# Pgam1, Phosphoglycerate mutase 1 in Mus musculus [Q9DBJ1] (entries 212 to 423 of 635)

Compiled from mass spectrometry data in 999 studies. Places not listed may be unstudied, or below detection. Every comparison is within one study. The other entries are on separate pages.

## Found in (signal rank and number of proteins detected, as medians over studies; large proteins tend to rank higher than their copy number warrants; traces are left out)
* muscle satellite cells  no. 180 of 2700 (1 study)
* subcutaneous adipose tissue  no. 270 of 6200 (2 studies, 130 to 410)
* prostate  no. 190 of 3100 (2 studies, 160 to 220)
* natural killer cells  no. 240 of 4600 (2 studies, 55 to 420)
* myeloid-derived suppressor cells  no. 66 of 340 (1 study)
* calvaria  no. 260 of 4600 (1 study)
* muscle stem cells  no. 300 of 5900 (2 studies, 72 to 520)
* pelvis  no. 310 of 6100 (1 study)
* bone marrow pro/pre-B cells  no. 260 of 4200 (1 study)
* middle cerebral artery  no. 130 of 1100 (1 study)
* abscess interface (Mus musculus with Staphylococcus aureus)  no. 190 of 2200 (1 study)
* B cells  no. 320 of 6000 (3 studies, 280 to 380)
* lung  no. 290 of 5000 (21 studies, middle half 240 to 440)
* fetal liver HSPCs  no. 260 of 3800 (1 study)
* aorta  no. 220 of 2800 (6 studies, 72 to 1000)
* liver  no. 280 of 4400 (98 studies, middle half 200 to 410)
* synovial fluid  no. 190 of 2000 (1 study)
* alveolar macrophages  no. 270 of 4000 (1 study)
* colon epithelial cells  no. 300 of 4700 (5 studies, 73 to 720)
* hematopoietic stem cells  no. 170 of 1500 (3 studies, 160 to 1000)
* B16-F10 cells  no. 380 of 7400 (1 study)
* preMegE bone marrow progenitors  no. 280 of 4200 (1 study)
* circle of Willis  no. 280 of 4000 (1 study)
* visceral adipose tissue  no. 350 of 6300 (2 studies, 120 to 580)
* small mesenteric artery  no. 150 of 1100 (1 study)
* brain endothelial cells  no. 250 of 3100 (7 studies, 100 to 600)
* glomerular endothelial cells  no. 280 of 4000 (1 study)
* splenic red pulp macrophages  no. 360 of 6400 (1 study)
* jejunum  no. 310 of 4500 (4 studies, 250 to 1200)
* lacrimal gland  no. 170 of 1500 (1 study)
* kidney cortex  no. 190 of 1700 (2 studies, 140 to 250)
* kidney glomerulus  no. 430 of 8800 (1 study)
* superior mesenteric artery  no. 230 of 2400 (1 study)
* NSC-34 cells  no. 370 of 6300 (1 study)
* pancreatic epithelial cells  no. 340 of 5400 (1 study)
* spleen B cells  no. 360 of 5900 (2 studies, 360 to 370)
* femur  no. 290 of 3700 (2 studies, 280 to 300)
* seminal vesicle  no. 110 of 560 (1 study)
* skin  no. 240 of 2600 (4 studies, 160 to 280)
* thoracic aorta  no. 320 of 4400 (2 studies, 280 to 350)
* splenic CD4+ T cells  no. 200 of 1700 (1 study)
* marginal zone B cells  no. 350 of 4900 (1 study)
* splenic marginal zone B cells  no. 350 of 4900 (1 study)
* intestinal crypts  no. 320 of 4100 (1 study)
* peritoneal exudate cells  no. 350 of 4700 (1 study)
* Th2 cells  no. 440 of 7200 (2 studies, 64 to 810)
* aortic arch  no. 210 of 1700 (3 studies, 190 to 600)
* gonadal white adipose tissue  no. 170 of 1000 (1 study)
* lens fiber cells  no. 250 of 2300 (1 study)
* submandibular gland  no. 320 of 3900 (1 study)
* hippocampal neurons  no. 450 of 7300 (2 studies, 400 to 490)
* intestine  no. 400 of 6000 (4 studies, 140 to 820)
* trachea  no. 190 of 1300 (1 study)
* right atrium  no. 390 of 5500 (2 studies, 370 to 420)
* liver sinusoidal endothelial cells  no. 440 of 6500 (1 study)
* Paneth cells  no. 370 of 4600 (1 study)
* gastric epithelial cells  no. 360 of 4400 (1 study)
* saliva  no. 290 of 2700 (1 study)
* lineage-negative bone marrow cells  no. 350 of 4000 (1 study)
* hepatocellular carcinoma tumor  no. 180 of 1100 (1 study)
* mesangial cells  no. 340 of 3500 (1 study)
* glomerulus  no. 370 of 4100 (4 studies, 55 to 830)
* quadriceps muscle  no. 370 of 4200 (2 studies, 38 to 710)
* blastocyst  no. 370 of 4200 (5 studies, 320 to 580)
* liver endothelial cells  no. 370 of 4100 (1 study)
* Paneth cells (Mus musculus with Salmonella enterica)  no. 400 of 4600 (1 study)
* dorsal root ganglion macrophages  no. 260 of 1900 (1 study)
* naive CD8+ T cells  no. 410 of 4700 (2 studies, 300 to 520)
* sublingual gland  no. 380 of 3900 (1 study)
* primary hepatocytes  no. 430 of 4900 (2 studies, 380 to 470)
* round spermatids  no. 480 of 6100 (2 studies, 280 to 680)
* colon crypt stem cells  no. 250 of 1600 (1 study)
* ileum (Mus musculus with Schistosoma mansoni)  no. 200 of 1100 (1 study)
* heart infarct border zone  no. 340 of 2900 (1 study)
* left atrium  no. 460 of 5300 (2 studies, 420 to 500)
* Renca cells  no. 190 of 920 (1 study)
* left ventricle  no. 440 of 4700 (6 studies, 290 to 620)
* pancreas  no. 450 of 4800 (4 studies, 340 to 640)
* right ventricle  no. 450 of 4800 (4 studies, 300 to 480)
* heart left ventricle  no. 350 of 2900 (7 studies, 230 to 2700)
* intestinal epithelial cells  no. 560 of 7300 (1 study)
* cornea (Mus musculus with Homo sapiens)  no. 190 of 830 (1 study)
* intestinal juice  no. 130 of 360 (1 study)
* bronchoalveolar lavage fluid  no. 220 of 1100 (3 studies, 190 to 240)
* induced regulatory T cells  no. 420 of 3800 (1 study)
* embryonic heart ventricle  no. 150 of 500 (1 study)
* heart  no. 390 of 3200 (37 studies, middle half 300 to 530)
* small intestine epithelium  no. 450 of 4200 (2 studies, 360 to 540)
* kidney (Mus musculus with Mouse kidney parvovirus)  no. 330 of 2100 (1 study)
* MII oocytes  no. 440 of 3800 (4 studies, 250 to 830)
* colon absorptive progenitor cells  no. 300 of 1600 (1 study)
* embryo  no. 570 of 5400 (2 studies, 91 to 1000)
* kidney tubules  no. 600 of 6100 (2 studies, 420 to 790)
* late 2-cell embryo  no. 560 of 5200 (2 studies, 470 to 660)
* 2-cell embryo  no. 340 of 1800 (2 studies, 320 to 360)
* ileum  no. 320 of 1600 (3 studies, 200 to 320)
* inhibitory forebrain neurons  no. 510 of 3800 (1 study)
* 1-cell embryo  no. 370 of 2000 (2 studies, 360 to 390)
* amniotic fluid  no. 200 of 530 (1 study)
* late 1-cell embryo  no. 620 of 5200 (2 studies, 480 to 750)
* carotid artery  no. 150 of 300 (1 study)
* colon enterocytes  no. 330 of 1500 (1 study)
* alveolar type 2 cells  no. 520 of 3700 (1 study)
* ascites  no. 330 of 1500 (2 studies, 200 to 460)
* glomeruli  no. 860 of 9700 (1 study)
* sperm  no. 580 of 4200 (3 studies, 370 to 810)
* muscle-tendon junction  no. 530 of 3400 (1 study)
* tear fluid  no. 330 of 1300 (2 studies, 290 to 360)
* KP-1 cells  no. 560 of 3600 (1 study)
* cornea  no. 290 of 1000 (2 studies, 180 to 410)
* 8-cell embryo  no. 400 of 1900 (4 studies, 290 to 690)
* embryo head  no. 810 of 7400 (1 study)
* tendon  no. 510 of 3000 (2 studies, 260 to 760)
* hepatoma cells  no. 900 of 8600 (1 study)
* preCFU-E bone marrow progenitors  no. 650 of 4400 (1 study)
* intestinal dendritic cells  no. 240 of 580 (1 study)
* colon epithelium (Mus musculus with Citrobacter rodentium)  no. 800 of 6300 (1 study)
* morula  no. 500 of 2400 (4 studies, 300 to 660)
* oocytes  no. 460 of 2000 (7 studies, 210 to 2000)
* cardiac endothelial cells  no. 480 of 2100 (1 study)
* soleus muscle  no. 610 of 3500 (8 studies, middle half 470 to 950)
* rectus femoris muscle  no. 540 of 2700 (1 study)
* colon secretory progenitor cells  no. 360 of 1100 (1 study)
* type II pneumocytes  no. 440 of 1600 (1 study)
* reticulocytes  no. 490 of 2000 (1 study)
* diaphragm  no. 870 of 6100 (1 study)
* colon tuft cells  no. 320 of 830 (1 study)
* 4-cell embryo  no. 470 of 1700 (4 studies, 320 to 660)
* germinal vesicle oocytes  no. 710 of 3800 (2 studies, 410 to 1000)
* liver-recruited macrophages  no. 790 of 4600 (1 study)
* metaphase II oocytes  no. 480 of 1600 (1 study)
* urine  no. 300 of 620 (4 studies, 31 to 550)
* tibialis anterior muscle  no. 530 of 1900 (4 studies, 360 to 710)
* MH22a cells  no. 990 of 6300 (1 study)
* hepatocytes  no. 780 of 3900 (5 studies, 200 to 1300)
* skeletal muscle  no. 740 of 3200 (16 studies, middle half 580 to 840)
* cerebrospinal fluid  no. 400 of 900 (8 studies, middle half 250 to 450)
* blood plasma  no. 450 of 1000 (6 studies, 83 to 640)
* gastrocnemius muscle  no. 780 of 3100 (6 studies, 320 to 1200)
* full-grown oocytes  no. 840 of 3200 (2 studies, 310 to 1400)
* blood serum  no. 460 of 950 (2 studies, 400 to 530)
* cardiomyocytes  no. 600 of 1600 (4 studies, 260 to 840)
* muscle  no. 940 of 3500 (1 study)
* Pfa1 embryonic fibroblasts  no. 750 of 1900 (1 study)
* cecal contents (microbial community with Mus musculus)  no. 750 of 1800 (1 study)
* lung endothelial cells  no. 560 of 900 (1 study)
* skeletal muscle fibers  no. 770 of 1700 (2 studies, 400 to 1100)
* naive CD4+ T cells  no. 1200 of 3500 (4 studies, 340 to 2200)
* triceps brachii muscle  no. 1100 of 2000 (1 study)
* cerebral microvessels  no. 1200 of 2300 (1 study)
* flexor digitorum brevis muscle  no. 1100 of 1700 (1 study)
* activated CD4+ T cells  no. 1800 of 4600 (2 studies, 1300 to 2300)
* mini-oocytes  no. 2300 of 6000 (1 study)

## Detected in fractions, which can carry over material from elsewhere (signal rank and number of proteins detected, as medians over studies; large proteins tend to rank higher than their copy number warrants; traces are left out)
* cortical neuron soma, soma  no. 13 of 5800 (1 study)
* cancer-associated fibroblasts, culture medium  no. 16 of 3400 (1 study)
* cortical neuron neurites, neurites  no. 20 of 4500 (1 study)
* MH-S cells, extracellular vesicles  no. 20 of 4300 (1 study)
* cerebral cortex, cytosol  no. 30 of 8200 (1 study)
* hippocampus, cytosol  no. 30 of 7800 (1 study)
* MIN6 cells, culture medium  no. 14 of 1100 (1 study)
* bone marrow, cytoplasm  no. 39 of 7300 (1 study)
* mesothelial cells, cytosol  no. 38 of 4200 (1 study)
* retina photoreceptor segments, photoreceptor segments  no. 33 of 3000 (1 study)
* bone marrow-derived macrophages, culture medium  no. 23 of 1200 (1 study)
* fibroblasts, culture medium  no. 30 of 1900 (2 studies, 19 to 40)
* embryonic stem cells, cytosol  no. 39 of 3300 (1 study)
* small intestinal epithelial cells, cytosol  no. 51 of 4900 (1 study)
* primary myoblasts, cytoplasm  no. 45 of 3800 (1 study)
* dental epithelium, nucleus  no. 33 of 2000 (1 study)
* cortical cultures, culture medium (Mus musculus with Human alphaherpesvirus 1)  no. 40 of 2600 (1 study)
* gonadal white adipocytes, culture medium  no. 66 of 6900 (1 study)
* cortical neurons, axons  no. 27 of 1100 (1 study)
* cerebellar neurons, axons  no. 27 of 1100 (1 study)
* MC38 cells, culture medium  no. 35 of 1800 (1 study)
* hippocampus, soluble fraction  no. 32 of 1500 (1 study)
* retina outer nuclear layer, outer nuclear layer  no. 49 of 3200 (1 study)
* embryonic fibroblasts, cytoplasm  no. 39 of 2000 (1 study)
* bone marrow neutrophils, neutrophil extracellular traps (Mus musculus with SFTS virus)  no. 57 of 4200 (1 study)
* bone marrow c-Kit+ cells, culture medium  no. 29 of 1000 (1 study)
* C2C12 cells, cytoplasm  no. 76 of 6900 (1 study)
* brain, synaptoneurosomes  no. 63 of 4300 (1 study)
* bone marrow neutrophils, neutrophil extracellular traps  no. 71 of 4600 (1 study)
* pancreatic cancer cells, culture medium  no. 56 of 2800 (1 study)
* cortical cultures, culture medium  no. 57 of 2500 (1 study)
* RAW264.7 cells, culture medium  no. 32 of 680 (1 study)
* Tm1 cells, culture medium  no. 38 of 940 (1 study)
* embryonic fibroblasts, culture medium  no. 60 of 2300 (2 studies, 28 to 92)
* inferior colliculus, synaptosome-enriched P2 fraction  no. 89 of 4700 (1 study)
* iKras PDAC cells, OOPS organic phase  no. 69 of 2600 (1 study)
* astrocytes, culture medium  no. 80 of 3400 (1 study)
* Melan-a cells, culture medium  no. 42 of 850 (1 study)
* bone marrow-derived macrophages, extracellular vesicles  no. 42 of 830 (1 study)
* synaptosomes  no. 74 of 2300 (2 studies, 70 to 78)
* brain, extracellular vesicles  no. 58 of 1300 (5 studies, 42 to 190)
* cytotoxic T cells, culture medium  no. 56 of 1000 (1 study)
* brain and spinal cord, myelin  no. 120 of 4400 (1 study)
* hepatic stellate cells, cytosol  no. 110 of 3100 (1 study)
* cerebral cortex, synaptosomes  no. 160 of 6400 (2 studies, 68 to 250)
* cerebral cortex, synaptoneurosomes  no. 150 of 5500 (2 studies, 140 to 160)
* hepatocytes, culture medium  no. 78 of 1400 (1 study)
* 9091 pancreatic cancer cells, culture medium  no. 110 of 2700 (1 study)
* dental epithelium, cytoplasm  no. 64 of 790 (1 study)
* stem cells, chromatin  no. 150 of 4300 (1 study)
* frontal cortex, synaptosomes  no. 130 of 3000 (1 study)
* hippocampus, synaptosomes  no. 150 of 3900 (6 studies, 75 to 260)
* retina, membranes  no. 130 of 2600 (2 studies, 110 to 150)
* bone marrow, membranes  no. 230 of 8500 (1 study)
* striatum, extracellular vesicles  no. 72 of 790 (1 study)
* embryonic fibroblasts, membranes  no. 160 of 3700 (1 study)
* brain, mitochondria  no. 130 of 2400 (3 studies, 92 to 180)
* 4T1 cells, extracellular vesicles  no. 91 of 1100 (1 study)
* liver, post-nuclear supernatant  no. 170 of 3800 (1 study)